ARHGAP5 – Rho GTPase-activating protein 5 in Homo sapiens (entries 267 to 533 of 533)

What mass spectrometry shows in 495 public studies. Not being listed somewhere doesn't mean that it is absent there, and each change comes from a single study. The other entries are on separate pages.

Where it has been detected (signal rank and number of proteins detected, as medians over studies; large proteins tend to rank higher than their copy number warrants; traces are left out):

* iPSC-derived neurons  #4100 of 8100 (3 studies, 3300 to 4500)
* OV81.2 cells  #3900 of 7200 (1 study)
* pancreatic tumor  #4100 of 8200 (2 studies, 3300 to 4900)
* SH-SY5Y cells  #4300 of 9000 (6 studies, 2000 to 5000)
* iPSC-derived astrocytes  #3800 of 6800 (4 studies, 3000 to 4600)
* ERα-CALUX cells  #3200 of 4700 (1 study)
* MNT-1 cells  #3500 of 5800 (2 studies, 2200 to 4800)
* Calu-3 cells  #4000 of 7400 (2 studies, 3400 to 4500)
* 22Rv1 cells  #3700 of 6300 (4 studies, 2300 to 4000)
* Huh7 xenograft tumor (Homo sapiens with Mus musculus)  #3100 of 4400 (1 study)
* MEG-01 cells  #4000 of 7400 (1 study)
* LGG275 astrocytoma cells  #3400 of 5300 (1 study)
* prostate cancer cells  #4600 of 9600 (1 study)
* Ishikawa cells  #3800 of 6800 (1 study)
* HAP1 cells  #3900 of 7100 (9 studies, middle half 3600 to 4100)
* luminal progenitor cells  #3600 of 5800 (1 study)
* MOLT-4 cells  #3700 of 6100 (1 study)
* LNCaP cells  #3800 of 6400 (4 studies, 3400 to 4300)
* pancreatic stroma  #3500 of 5300 (1 study)
* PNT1A cells  #3500 of 5300 (1 study)
* colorectal tumor  #4800 of 10000 (1 study)
* BLM cells  #4200 of 7700 (1 study)
* tumor  #3800 of 6200 (1 study)
* KM12SM cells  #3900 of 6700 (1 study)
* metastatic pancreatic ductal adenocarcinoma tumor  #4100 of 7000 (1 study)
* fibroblasts (Homo sapiens with human cytomegalovirus)  #4000 of 6600 (1 study)
* HUVEC  #4500 of 8500 (3 studies, 3400 to 5900)
* SK-N-BE(2) cells  #4100 of 6800 (2 studies, 3300 to 4800)
* hepatic stellate cells  #4000 of 6400 (1 study)
* valve interstitial cells  #4300 of 7600 (1 study)
* gastric cancer cell lines  #4300 of 7500 (1 study)
* pancreatic cancer cells  #4200 of 7000 (2 studies, 3100 to 5300)
* KM12C cells  #4100 of 6800 (1 study)
* U251 cells  #4100 of 6600 (2 studies, 3000 to 5100)
* iPSC-derived endothelial cells  #4100 of 6700 (1 study)
* H441 cells  #4500 of 7700 (2 studies, 4200 to 4700)
* QBI-293 cells  #4300 of 7000 (1 study)
* iPSC-derived cardiac cells  #4200 of 6800 (1 study)
* skin organoid epidermis  #4300 of 7100 (1 study)
* SNU-423 cells  #4200 of 6600 (1 study)
* cultured cancer cells  #4700 of 8300 (1 study)
* A431 cells  #4600 of 7900 (1 study)
* induced pluripotent stem cells  #4600 of 7800 (10 studies, middle half 3100 to 4900)
* DKFZ-BT40 cells  #3900 of 5600 (1 study)
* left ventricle  #4100 of 6100 (2 studies, 3200 to 4900)
* U937 cells  #4400 of 7300 (1 study)
* fibroblasts (Homo sapiens with Human betaherpesvirus 5)  #4300 of 6900 (1 study)
* Ewing sarcoma cells  #4500 of 7300 (1 study)
* A-498 cells  #4500 of 7400 (1 study)
* iPSC-derived cardiomyocytes  #4200 of 6500 (3 studies, 2800 to 6300)
* iPSC-derived dopaminergic neurons  #4900 of 8800 (1 study)
* RC-K8 cells  #4700 of 7800 (1 study)
* adrenal gland  #4200 of 6300 (1 study)
* dermal microvascular endothelial cells  #4300 of 6700 (2 studies, 4200 to 4500)
* lymphoma cell lines  #5100 of 9100 (1 study)
* Hep3B2.1-7 cells  #4300 of 6600 (1 study)
* hESC-derived organoids  #4500 of 7200 (1 study)
* Merkel cell carcinoma xenograft tumor (Homo sapiens with Mus musculus)  #5600 of 11000 (1 study)
* PANC-1 cells  #4900 of 8400 (3 studies, 3500 to 5300)
* T-REx-293 cells  #5200 of 8900 (1 study)
* pancreas  #4400 of 6400 (1 study)
* MM.1S cells  #5100 of 8300 (1 study)
* prostate cancer organoids  #4700 of 7100 (1 study)
* DAOY cells  #4700 of 7000 (1 study)
* colon goblet cells  #4600 of 6800 (1 study)
* Flp-In 293 cells  #4900 of 7700 (1 study)
* EBC-1 cells  #4800 of 7100 (1 study)
* SW1463 cells  #5300 of 8600 (1 study)
* articular chondrocytes  #4900 of 7200 (1 study)
* HEK293 Flp-In cells  #5400 of 8400 (1 study)
* lung endothelial cells  #5400 of 8500 (1 study)
* kidney endothelial cells  #5400 of 8500 (1 study)
* SU.86.86 cells  #5300 of 7900 (1 study)
* cardiac endothelial cells  #5600 of 8400 (1 study)
* aortic endothelial cells  #5800 of 8600 (1 study)
* brain endothelial cells  #5800 of 8500 (1 study)
* liver endothelial cells  #5900 of 8400 (1 study)

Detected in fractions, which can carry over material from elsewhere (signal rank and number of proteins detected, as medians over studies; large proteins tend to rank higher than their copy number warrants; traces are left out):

* Huh7 cells, cytoplasm  #100 of 5700 (1 study)
* Huh7 cells, nucleus  #470 of 4200 (1 study)
* MDA-MB-231 cells, sheddome supernatant  #470 of 2100 (1 study)
* angular gyrus, sarkosyl-insoluble fraction  #1500 of 7500 (1 study)
* cerebral cortex, synaptoneurosomes  #1300 of 5400 (1 study)
* fibroblasts, organelles  #1400 of 6700 (1 study)
* fibroblasts, organelles (Homo sapiens with Murine respirovirus)  #1500 of 6700 (1 study)
* spinal cord, synaptoneurosomes  #1400 of 5500 (1 study)
* HBEC34-KT cells, culture medium  #1400 of 5000 (1 study)
* fibroblasts, cytosol  #1600 of 6100 (1 study)
* fibroblasts, cytosol (Homo sapiens with Murine respirovirus)  #1700 of 5900 (1 study)

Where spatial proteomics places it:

* nucleus (UniProt gives cytoplasm and cell membrane)  U2OS cells, Flp-In 293 cells, CFBE41o- cells
* plasma membrane  HEK293 cells

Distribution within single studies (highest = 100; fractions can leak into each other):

* thyroid cancer cells 100, soft tissue cancer cell lines 65, skin cancer cell lines 63, large intestine cancer cell lines 58, down to bone cancer cell lines 30
* HCC1954 cells 100, HCC70 cells 90, LCC2 cells 83, SK-BR-3 cells 81, down to MCF7 cells 52
* NALM-16 cells 100, RPMI-8402 cells 84, PF-382 cells 73, NALM-6 cells 73, down to MN-60 cells 27
* TT cells 100, COR-L24 cells 56, SU.86.86 cells 14, KYSE-270 cells 5
* SK-N-AS cells 100, CAL-33 cells 78, HEK293T cells 58, Jurkat cells 34
* U2OS cells 100, HEK293T cells 71, RPE1 cells 58, HCT116 cells 40
* Huh7 cells 100, SNU-182 cells 22, HepG2 cells 18, HuH-1 cells 17, down to PLC/PRF/5 cells 5
* NCI-H1975 cells 100, SK-MEL-2 cells 74, MCF7 cells 55, LPS141 cells 53, down to K562 cells 22
* MIA PaCa-2 cells 100, HPAC cells 45, Panc 10.05 cells 31, SW1990 cells 23, down to AsPC-1 cells 11
* Huh7 cells 100, SNU-182 cells 21, HepG2 cells 18, HuH-1 cells 17, down to PLC/PRF/5 cells 5
* KURAMOCHI cells 100, JHOC-5 cells 87, A2780 cells 71, SK-OV-3 cells 60, down to OVSAHO cells 39

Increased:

* osteogenic induction for 14 days vs growth medium (day 0), mock control cells, in human ASC/TERT1 adipose-derived mesenchymal stem cells carrying an empty vector: 1.5-fold (n=3)
* EBV infection (14 days) vs uninfected, in primary B cells isolated from human peripheral blood and cultured: 1.3-fold (n=3)
* SARS-CoV-2 infection (24 h) vs mock, in human Calu-3 cells: 1.4-fold (n=3)
* cortical organoids (IDMA medium) vs undifferentiated iPSCs, in 10-week cortical organoids differentiated from human induced pluripotent stem cells vs human induced pluripotent stem cells (UCLiOO017-A-1 line): 2.1-fold (n=3)
* 30 days of differentiation vs undifferentiated stem cells, in human neocortex-derived neuroepithelial stem cell cultures: 3.3-fold (n=3)
* 60 days of differentiation vs undifferentiated stem cells, in human neocortex-derived neuroepithelial stem cell cultures: 3.6-fold (n=3)
* 90 days of differentiation vs undifferentiated stem cells, in human neocortex-derived neuroepithelial stem cell cultures: 4.3-fold (n=3)
* 120 days of differentiation vs undifferentiated stem cells, in human neocortex-derived neuroepithelial stem cell cultures: 4.8-fold (n=2)
* embryoid bodies vs iPSCs, in embryoid bodies differentiated from human hi12 iPSCs vs human hi12 induced pluripotent stem cells: 1.3-fold (n=3)
* BRG1 knockout after 8 months vs early time point, in human HCT116 colorectal cancer cells: 1.4-fold (n=2)
* AIFM1 knockout vs wild type, in AIFM1 complex size-exclusion fractions (100-200 kDa) of lysates from human HEK293T cells: quantified only in AIFM1 KO (n=4)
* HNF4A DNA-binding domain deletion vs wild type, at day 16, in immature hepatocytes (day 16 of differentiation) derived from human embryonic stem cells: 2.2-fold (n=4)
* miR-940 overexpression vs control pre-miR transfection, in human HT-1080 fibrosarcoma cells: 1.6-fold (n=4)
* induced hepatocytes vs iPSCs, both control, in induced hepatocytes differentiated from human iPSCs in culture vs human induced pluripotent stem cells: 2-fold (n=5)
* Ngn2-induced neurons (18 days) vs hiPSCs, in human hiPSC-derived Ngn2-induced neurons vs human hiPSCs: 4.2-fold (n=2)
* day 4 vs day 0 of neuronal differentiation, in H9 human embryonic stem cells differentiating into induced neurons by NGN2 induction: 1.8-fold (n=2)
* day 6 vs day 0 of neuronal differentiation, in H9 human embryonic stem cells differentiating into induced neurons by NGN2 induction: 1.6-fold (n=2)
* day 8 vs day 0 of neuronal differentiation, in H9 human embryonic stem cells differentiating into induced neurons by NGN2 induction: 1.4-fold (n=2)
* day 10 vs day 0 of neuronal differentiation, in H9 human embryonic stem cells differentiating into induced neurons by NGN2 induction: 1.3-fold (n=2)
* day 7 of neuronal induction vs undifferentiated iPSCs, in human iPSC-derived cells carrying doxycycline-inducible NGN2, cultured feeder-free: 1.6-fold (n=3)
* day 14 of neuronal induction vs undifferentiated iPSCs, in human iPSC-derived cells carrying doxycycline-inducible NGN2, cultured feeder-free: 1.8-fold (n=3)
* day 60 vs day 5 of maturation, cTnC D65A mutant, in human iPSC-derived cardiomyocytes: 2.5-fold (n=3)
* day 17 of differentiation vs day 0, in human induced pluripotent stem cells differentiated into keratinocytes in culture: 2-fold (n=5)
* day 4 of differentiation vs day 0 iPSCs, in human Ff-I01 iPSCs differentiated into hepatocyte-like cells in 2D culture: 1.5-fold (n=2)
* day 9 of differentiation vs day 0 iPSCs, in human Ff-I01 iPSCs differentiated into hepatocyte-like cells in 2D culture: 1.4-fold (n=3)
* day 13 of differentiation vs day 0 iPSCs, in human Ff-I01 iPSCs differentiated into hepatocyte-like cells in 2D culture: 1.3-fold (n=3)
* day 21 of differentiation vs day 0 iPSCs, in human Ff-I01 iPSCs differentiated into hepatocyte-like cells in 2D culture: 2-fold (n=3)
* TGF-β1 (72 h) vs untreated, in culture medium of human kidney PDGFRβ+ mesenchymal cells: 1.4-fold (n=3)
* FGF2 (24 h) vs control, in human MCF-7 breast cancer cells: 1.7-fold (n=3)
* FGF4 (24 h) vs control, in human MCF-7 breast cancer cells: 1.8-fold (n=3)
* long-term estrogen-deprived (LTED) vs parental, both serum-starved and unstimulated, in human MCF7 breast cancer cells: 2.2-fold (n=3)
* long-term estrogen-deprived (LTED) cells in their own estrogen-free medium vs parental cells in normal medium, in human MCF7 breast cancer cells: 2-fold (n=3)
* long-term estrogen deprivation vs parental regular medium, in human MCF7 breast cancer cells: 2.3-fold (n=3)
* MDA-MB-231 triple-negative breast cancer cells vs non-tumorigenic MCF-10A cells, in human MDA-MB-231 breast cancer cells vs human MCF-10A breast epithelial cells: 2.4-fold (n=9)
* signet ring carcinoma cells vs non-cancerous epithelial cells, in laser-microdissected cells from formalin-fixed prostate tissue of a patient with signet ring cell carcinoma: 1.9-fold (n=3)
* ZNF217 knockout vs wild type, in human RC-K8 lymphoma cell clones: 1.6-fold (n=4)
* day 8 vs day 0 of neuronal induction, 2D culture, in human ReNcell neural stem cells differentiated into neurons: 1.8-fold (n=2)
* day 18 vs day 0 of neuronal induction, 2D culture, in human ReNcell neural stem cells differentiated into neurons: 1.4-fold (n=2)
* day 3 vs day 0 of neuronal induction, 3D culture, in human ReNcell neural stem cells differentiated into neurons: 1.3-fold (n=2)
* day 8 vs day 0 of neuronal induction, 3D culture, in human ReNcell neural stem cells differentiated into neurons: 1.4-fold (n=2)
* day 18 vs day 0 of neuronal induction, 3D culture, in human ReNcell neural stem cells differentiated into neurons: 1.4-fold (n=2)
* 4 days vs 0 min of differentiation, in human pluripotent stem cells differentiating into cerebral organoids: 1.3-fold (n=4)
* 8 days vs 0 min of differentiation, in human pluripotent stem cells differentiating into cerebral organoids: 1.3-fold (n=4)
* 2% DMSO vs N2B27 medium without DMSO, in human naive pluripotent stem cells differentiated in 2D culture toward trophectoderm: 1.5-fold

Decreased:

* CR-1-31-B (10 nM, 36 h) vs DMSO, in human A375 melanoma cells: 1.7-fold (n=4)
* CR-1-31-B (10 nM, 36 h) vs DMSO, in BRAF-inhibitor-resistant human A375R melanoma cells selected with PLX4032: 1.6-fold (n=4)
* BRAF-inhibitor-resistant A375R vs parental A375, both DMSO-treated, in BRAF-inhibitor-resistant human A375R melanoma cells selected with PLX4032 vs human A375 melanoma cells: 1.6-fold (n=4)
* dexamethasone (1 µM, 48 h) vs untreated, in human A549 lung adenocarcinoma cells: 1.7-fold (n=4)
* cerebral amyloid angiopathy vs non-demented controls (Braak 0-3), in frontal cortex tissue homogenates from human donors: 1.6-fold (n=5)
* hypoxia (1% O2, 1 week) vs normoxia (21% O2), in human HEK293 wild-type cells: 1.6-fold (n=3)
* HCMV infection (48 h) vs mock, in wild-type cells, in human HFF-1 foreskin fibroblasts: 1.9-fold (n=4)
* HCMV infection (72 h) vs mock, in wild-type cells, in human HFF-1 foreskin fibroblasts: 3-fold (n=4)
* HCMV infection (72 h) vs mock, in ZAP knockout cells, in human HFF-1 foreskin fibroblasts: 3.1-fold (n=4)
* iPSC 201B7 vs parental dermal fibroblasts, in human induced pluripotent stem cells 201B7 vs human dermal fibroblasts HDF1388 in culture: 2.9-fold (n=3)
* day 7 of neuronal differentiation vs undifferentiated iPSCs, in human KOLF2.1J iPSCs differentiated into neurons in culture: 1.5-fold (n=5)
* Melbourne Medium vs conventional DMEM, both in 2D culture, in human MDA-MB-231 breast cancer cells: 1.6-fold (n=4)
* 500 nM brequinar (7 days) vs DMSO, in human PaTu-8902 pancreatic cancer cells: 1.6-fold (n=3)
* 5 uM brequinar (7 days) vs DMSO, in human PaTu-8902 pancreatic cancer cells: 1.4-fold (n=3)
* H2O2 (60 min) vs untreated, in chromatin fraction of human U2OS cells: 1.5-fold (n=4)
* reconditioning with whole blood vs decellularized, in tissue-engineered human veins: 1.4-fold (n=15)

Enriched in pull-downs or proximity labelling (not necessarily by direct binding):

* PLK1-3HA pull-down vs control pull-down, in anti-HA pull-downs from human cultured cells arrested in mitosis with nocodazole and treated with BI-2536: 8-fold (n=6)
* EPHB6-BirA*-FLAG pull-down vs YFP-BirA*-FLAG control, in streptavidin pull-downs from human Flp-In T-REx HEK293 cells expressing BirA* fusion proteins, treated with tetracycline and biotin: 10-fold (n=3)
* UltraID-MALT1 wild type vs UltraID-P2A-MALT1 control, in streptavidin pull-downs of biotin-labelled proteins from MALT1-knockout Jurkat cells reconstituted with UltraID constructs: quantified only in UltraID-MALT1 wt (n=3)

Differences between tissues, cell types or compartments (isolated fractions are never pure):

* nucleus vs cytosol, resting cells, in Homo sapiens CD4+ T cells: 2.7-fold lower (n=3)
* membrane/organelle fraction vs cytosol, resting cells, in Homo sapiens CD4+ T cells: 2.1-fold lower (n=3)
* fibroblasts vs iPSCs, in Homo sapiens: 1.6-fold higher (n=3)
* microsomes vs cell lysate, in human HEK293T cells expressing cleavable epitope-tagged REEP5: 1.7-fold lower (n=3)
* HepG2 cells vs PH5CH hepatocytes, in Homo sapiens: 1.9-fold higher (n=3)
* HT-29 cells vs iPSCs, in Homo sapiens: 1.6-fold higher (n=3)
* Huh-7 Lunet hepatoma cells vs HEK293 cells, in Homo sapiens: quantified only in Huh-7 Lunet (n=4)
* 100,000 g pellet vs 10,000 g pellet, in extracellular vesicles from conditioned medium of human Jurkat cells: 3.3-fold higher (n=3)
* KURAMOCHI vs OVSAHO cells, in Homo sapiens: 2.5-fold higher (n=6)
* KURAMOCHI vs NIHOVCAR3 cells, in Homo sapiens: 2.3-fold higher (n=6)
* KURAMOCHI vs CAOV3 cells, in Homo sapiens: 2.1-fold higher (n=6)

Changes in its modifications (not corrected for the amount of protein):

* S1105 phosphorylation (Q13017): 10% serum (10 min) vs untreated, in human DLD-1 cells: 25-fold higher (n=4)
* S1105 phosphorylation (Q13017): 10% serum (10 min) vs untreated, in human HaCaT cells: 10-fold higher (n=4)
* S1124 phosphorylation (Q13017): 10% serum (10 min) vs untreated, in human BT-474 cells: 2.1-fold higher (n=4)
* S1124 phosphorylation (Q13017): 10% serum (10 min) vs untreated, in human cardiac myocytes (HCM) in culture: 2.2-fold higher (n=4)
* S1124 phosphorylation (Q13017): bFGF (50 ng/ml, 5 min) vs PBS, both with DMSO pretreatment, in human D425 medulloblastoma cells: 1.3-fold higher (n=3)
* S1124 phosphorylation (Q13017): 10% serum (10 min) vs untreated, in human DLD-1 cells: 6.1-fold higher (n=4)
* S1124 phosphorylation (Q13017): 10% serum (10 min) vs untreated, in human HaCaT cells: 9.5-fold higher (n=4)
* S1124 phosphorylation (Q13017): 10% serum (10 min) vs untreated, in human HepG2 cells: 3.1-fold higher (n=4)
* S1124 phosphorylation (Q13017): 10% serum (10 min) vs untreated, in human MIA PaCa-2 cells: 1.8-fold higher (n=4)
* S1124 phosphorylation (Q13017): 10% serum (10 min) vs untreated, in human ML-1 cells: 2.6-fold higher (n=4)
* S1124 phosphorylation (Q13017): trametinib (1 µM, 2 h) vs DMSO, in human WM239a melanoma cells stably expressing BRAF V600E: 6.3-fold lower (n=4)
* S1173 phosphorylation (Q13017): CRP-XL (10 µg/ml, 5 min) vs resting, in washed blood platelets from healthy adult volunteers: 2.6-fold lower (n=5)
* S1173 phosphorylation (Q13017): MRTX1257 (24 h) vs DMSO, in human NCI-H358 lung cancer cells: 1.9-fold higher (n=4)
* S1173 phosphorylation (Q13017): 10% serum (10 min) vs untreated, in human HaCaT cells: 3.3-fold higher (n=4)
* S1173 phosphorylation (Q13017): long-term estrogen-deprived (LTED) vs parental, both serum-starved and unstimulated, in human MCF7 breast cancer cells: 9-fold higher (n=3)
* S1173 phosphorylation (Q13017): tamoxifen-resistant (TAMR) vs parental, both serum-starved and unstimulated, in human MCF7 breast cancer cells: 6.1-fold higher (n=3)
* S1173 phosphorylation (Q13017): cisplatin for 24 h vs untreated, V5 control cells, in human OVCAR5 ovarian cancer cells: 2.9-fold higher (n=4)
* S1173 phosphorylation (Q13017): cisplatin for 24 h vs untreated, V5-CT45 cells, in human OVCAR5 ovarian cancer cells: 4.2-fold higher (n=4)
* S1176 phosphorylation (Q13017): 10% serum (10 min) vs untreated, in human BT-474 cells: 5.3-fold lower (n=4)
* S1176 phosphorylation (Q13017): 10% serum (10 min) vs untreated, in human HaCaT cells: 6.3-fold lower (n=4)
* S1176 phosphorylation (Q13017): long-term estrogen-deprived (LTED) vs parental, both serum-starved and unstimulated, in human MCF7 breast cancer cells: 9-fold higher (n=3)
* S1176 phosphorylation (Q13017): tamoxifen-resistant (TAMR) vs parental, both serum-starved and unstimulated, in human MCF7 breast cancer cells: 6.1-fold higher (n=3)
* S1176 phosphorylation (Q13017): 10% serum (10 min) vs untreated, in human ML-1 cells: 13-fold lower (n=4)
* S1176 phosphorylation (Q13017): cisplatin for 24 h vs untreated, V5 control cells, in human OVCAR5 ovarian cancer cells: 3.1-fold higher (n=4)
* S1176 phosphorylation (Q13017): cisplatin for 24 h vs untreated, V5-CT45 cells, in human OVCAR5 ovarian cancer cells: 3.7-fold higher (n=4)
* S1176 phosphorylation (Q13017): 8 days vs 0 min of differentiation, in human pluripotent stem cells differentiating into cerebral organoids: 1.3-fold higher (n=4)
* S1176 phosphorylation (Q13017): MRTX1257 (72 h) vs DMSO, in human SW837 colorectal cancer cells: 1.4-fold higher (n=4)
* S1195 phosphorylation (Q13017): 30 min anti-IgM stimulation vs unstimulated, both with DMSO solvent, in human BL-2 Burkitt lymphoma cells: 1.8-fold higher (n=2)
* S1195 phosphorylation (Q13017): CRP-XL (10 µg/ml, 5 min) vs resting, in washed blood platelets from healthy adult volunteers: 1.3-fold lower (n=5)
* S1195 phosphorylation (Q13017): 10% serum (10 min) vs untreated, in human BT-474 cells: 1.7-fold higher (n=4)
* S1195 phosphorylation (Q13017): 10% serum (10 min) vs untreated, in human DLD-1 cells: 2.3-fold higher (n=4)
* S1195 phosphorylation (Q13017): MRTX1257 (24 h) vs DMSO, in human NCI-H358 lung cancer cells: 3.5-fold lower (n=4)
* S1195 phosphorylation (Q13017): 10% serum (10 min) vs untreated, in human HaCaT cells: 2.1-fold higher (n=4)
* S1195 phosphorylation (Q13017): 10% serum (10 min) vs untreated, in human HepG2 cells: 1.5-fold higher (n=4)
* S1195 phosphorylation (Q13017): erdafitinib-resistant vs parental, in human JMSU1 bladder cancer cells: 16-fold higher (n=3)
* S1195 phosphorylation (Q13017): long-term estrogen-deprived (LTED) vs parental, both serum-starved and unstimulated, in human MCF7 breast cancer cells: 4.9-fold higher (n=3)
* S1195 phosphorylation (Q13017): MRTX1257 (24 h) vs DMSO, in human MIA PaCa-2 pancreatic cancer cells: 1.4-fold lower (n=4)
* S1195 phosphorylation (Q13017): brigatinib (2.5 µM, 24 h) vs untreated, in human OVCAR-8 ovarian cancer cells: 1.7-fold lower (n=3)
* S1195 phosphorylation (Q13017): copanlisib (24 h) vs vehicle control (24 h), in human pancreatic ductal adenocarcinoma cells: 2-fold higher (n=3)
* S1195 phosphorylation (Q13017): okadaic acid vs untreated, in human retinal pigment epithelial cells: 1.3-fold higher (n=3)
* S1195 phosphorylation (Q13017): additional 10% serum (10 min) vs untreated, in human SU-DHL-4 cells: 1.8-fold higher (n=4)
* S1195 phosphorylation (Q13017): LB-100 (4 µM, 12 h) vs untreated, in human SW-480 colorectal adenocarcinoma cells: 2-fold higher (n=4)
* S1195 phosphorylation (Q13017): MRTX1257 (24 h) vs DMSO, in human SW837 colorectal cancer cells: 1.6-fold lower (n=4)
* S1202 phosphorylation (Q13017): 30 min anti-IgM stimulation vs unstimulated, both with DMSO solvent, in human BL-2 Burkitt lymphoma cells: 1.7-fold higher (n=2)
* S1202 phosphorylation (Q13017): 10% serum (10 min) vs untreated, in human BT-474 cells: 2.5-fold higher (n=4)
* S1202 phosphorylation (Q13017): 10% serum (10 min) vs untreated, in human DLD-1 cells: 3.4-fold higher (n=4)
* S1202 phosphorylation (Q13017): 10% serum (10 min) vs untreated, in human HepG2 cells: 3.3-fold higher (n=4)
* S1202 phosphorylation (Q13017): erdafitinib-resistant vs parental, in human JMSU1 bladder cancer cells: 16-fold higher (n=3)
* S1202 phosphorylation (Q13017): MRTX1257 (24 h) vs DMSO, in human MIA PaCa-2 pancreatic cancer cells: 1.5-fold lower (n=4)
* S1202 phosphorylation (Q13017): 10% serum (10 min) vs untreated, in human ML-1 cells: 2.2-fold higher (n=4)
* S1202 phosphorylation (Q13017): USP7 inhibitor (2 h) vs untreated, in human retinal pigment epithelial cells: 1.4-fold higher (n=3)
* S1202 phosphorylation (Q13017): USP7 inhibitor (4 h) vs untreated, in human retinal pigment epithelial cells: 1.4-fold higher (n=2)
* S1202 phosphorylation (Q13017): okadaic acid vs untreated, in human retinal pigment epithelial cells: 1.9-fold higher (n=3)
* S1202 phosphorylation (Q13017): LB-100 (4 µM, 12 h) vs untreated, in human SW-480 colorectal adenocarcinoma cells: 2.6-fold higher (n=4)
* S1202 phosphorylation (Q13017): MRTX1257 (72 h) vs DMSO, in human SW837 colorectal cancer cells: 1.4-fold lower (n=4)
* S1218 phosphorylation (Q13017): CT45 siRNA vs control siRNA, carboplatin, in human 59M ovarian cancer cells: 1.9-fold lower (n=4)
* S1218 phosphorylation (Q13017): CRP-XL (10 µg/ml, 5 min) vs resting, in washed blood platelets from healthy adult volunteers: 1.5-fold lower (n=5)
* S1218 phosphorylation (Q13017): USP7 inhibitor (2 h) vs untreated, in human retinal pigment epithelial cells: 1.3-fold higher (n=3)
* S1218 phosphorylation (Q13017): USP7 inhibitor (4 h) vs untreated, in human retinal pigment epithelial cells: 1.4-fold higher (n=2)
* S1218 phosphorylation (Q13017): DYRK1B-SFB overexpression (doxycycline, 36 h) vs DYRK1B control line, in human RPE1 epithelial cells: 1.3-fold higher (n=2)
* S1218 phosphorylation (Q13017): differentiated adipocytes (solvent) vs preadipocytes, in differentiated human SGBS adipocytes at day 12 vs human SGBS preadipocytes: 1.9-fold higher (n=4)
* S1218 phosphorylation (Q13017): 8 days vs 0 min of differentiation, in human pluripotent stem cells differentiating into cerebral organoids: 1.3-fold higher (n=4)
* S590 phosphorylation (Q13017): 10% serum (10 min) vs untreated, in human DLD-1 cells: 30-fold higher (n=4)
* S590 phosphorylation (Q13017): MRTX1257 (24 h) vs DMSO, in human NCI-H358 lung cancer cells: 2.3-fold lower (n=4)
* S590 phosphorylation (Q13017): 10% serum (10 min) vs untreated, in human HaCaT cells: 13-fold higher (n=4)
* S590 phosphorylation (Q13017): 10% serum (10 min) vs untreated, in human MIA PaCa-2 cells: 1.7-fold higher (n=4)
* S590 phosphorylation (Q13017): 10% serum (10 min) vs untreated, in human ML-1 cells: 8.4-fold higher (n=4)
* S590 phosphorylation (Q13017): lapatinib (24 h) vs DMSO, in human OE19 oesophageal adenocarcinoma cells: 2.1-fold higher (n=3)
* S590 phosphorylation (Q13017): cisplatin for 24 h vs untreated, V5-CT45 cells, in human OVCAR5 ovarian cancer cells: 1.8-fold lower (n=4)
* S590 phosphorylation (Q13017): USP7 inhibitor (2 h) vs untreated, in human retinal pigment epithelial cells: 1.3-fold lower (n=3)
* S590 phosphorylation (Q13017): USP7 inhibitor (4 h) vs untreated, in human retinal pigment epithelial cells: 1.5-fold lower (n=2)
* S590 phosphorylation (Q13017): okadaic acid vs untreated, in human retinal pigment epithelial cells: 1.5-fold higher (n=3)
* S590 phosphorylation (Q13017): trametinib (1 µM, 2 h) vs DMSO, in human WM239a melanoma cells stably expressing BRAF V600E: 20-fold lower (n=4)
* S765 phosphorylation (Q13017): 10% serum (10 min) vs untreated, in human cardiac myocytes (HCM) in culture: 3.4-fold higher (n=4)
* S765 phosphorylation (Q13017): 10% serum (10 min) vs untreated, in human DLD-1 cells: 2.4-fold higher (n=4)
* S765 phosphorylation (Q13017): 10% serum (10 min) vs untreated, in human HepG2 cells: 1.6-fold higher (n=4)
* S765 phosphorylation (Q13017): vvDD-IL2 vaccinia virus infection vs mock, in human PANC-1 pancreatic carcinoma cells: 1.5-fold lower (n=4)
* S765 phosphorylation (Q13017): DYRK1B-SFB overexpression (doxycycline, 36 h) vs DYRK1B control line, in human RPE1 epithelial cells: 1.6-fold higher (n=2)
* S765 phosphorylation (Q13017): DYRK1A(WT)-SFB overexpression vs parental, in human RPE-1 retinal pigment epithelial cells: 2.4-fold higher (n=4)
* S765 phosphorylation (Q13017): kinase-dead DYRK1A(K188R)-SFB vs wild-type DYRK1A-SFB overexpression, in human RPE-1 retinal pigment epithelial cells: 1.8-fold lower (n=4)
* S765 phosphorylation (Q13017): LB-100 (4 µM, 12 h) vs untreated, in human SW-480 colorectal adenocarcinoma cells: 2.3-fold higher (n=4)
* S968 phosphorylation (Q13017): 10% serum (10 min) vs untreated, in human BT-474 cells: 1.6-fold higher (n=4)
* S968 phosphorylation (Q13017): 10% serum (10 min) vs untreated, in human cardiac myocytes (HCM) in culture: 2.3-fold higher (n=4)
* S968 phosphorylation (Q13017): 10% serum (10 min) vs untreated, in human DLD-1 cells: 2.5-fold higher (n=4)
* S968 phosphorylation (Q13017): 10% serum (10 min) vs untreated, in human HaCaT cells: 1.5-fold higher (n=4)
* S968 phosphorylation (Q13017): long-term estrogen-deprived (LTED) vs parental, both serum-starved and unstimulated, in human MCF7 breast cancer cells: 4.4-fold higher (n=3)
* S968 phosphorylation (Q13017): cisplatin for 24 h vs untreated, V5 control cells, in human OVCAR5 ovarian cancer cells: 1.8-fold lower (n=4)
* S968 phosphorylation (Q13017): trametinib (1 µM, 2 h) vs DMSO, in human WM239a melanoma cells stably expressing BRAF V600E: 3.5-fold lower (n=4)
* T1171 phosphorylation (Q13017): CRP-XL (10 µg/ml, 5 min) vs resting, in washed blood platelets from healthy adult volunteers: 3.1-fold lower (n=5)
* T1171 phosphorylation (Q13017): vvDD-IL2 vaccinia virus infection vs mock, in human PANC-1 pancreatic carcinoma cells: 1.3-fold lower (n=4)
* T1183 phosphorylation (Q13017): brigatinib (2.5 µM, 24 h) vs untreated, in human OVCAR-8 ovarian cancer cells: 1.5-fold lower (n=3)
* Y1109 phosphorylation (Q13017): 10% serum (10 min) vs untreated, in human BT-474 cells: 2.3-fold lower (n=4)